## JuMonJi (Transcription factor) Domain protein (jmjd-5) in Caenorhabditis elegans [Q17765]

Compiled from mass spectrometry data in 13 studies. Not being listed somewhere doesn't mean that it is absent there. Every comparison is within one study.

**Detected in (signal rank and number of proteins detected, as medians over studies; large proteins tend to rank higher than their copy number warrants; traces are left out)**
- whole animal  rank 1900 of 5000 (3 studies, 770 to 3500)
- whole body  rank 2000 of 5100 (4 studies, 450 to 2700)
- young adult  rank 3100 of 5400 (1 study)
- whole organism  rank 3100 of 5100 (3 studies, 2600 to 3600)

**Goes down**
- added Sip1 vs no added chaperone — insoluble fraction of lysate from non-synchronized hsp-17 deletion Caenorhabditis elegans heated at 37 °C — 2.4x (n=4)
- day 5 vs day 1 of adulthood, wild type — whole adult C. elegans worms — 6.7x (n=4)
- day 15 vs day 1 of adulthood, wild type — whole adult C. elegans worms — 7.6x (n=4)
- ncl-1 RNAi vs control RNAi at adult day 2 — whole adult Caenorhabditis elegans worms fed E. coli HT115 — 1.5x (n=5)
- adult day 12 vs adult day 2, both control RNAi — whole adult Caenorhabditis elegans worms fed E. coli HT115 — 4.4x (n=5)
- 200 µg/mL silica nanoparticles vs water mock control — whole 4-day-old adult Caenorhabditis elegans EG1285 unc-47p::GFP GABAergic reporter worms — 1.6x (n=6)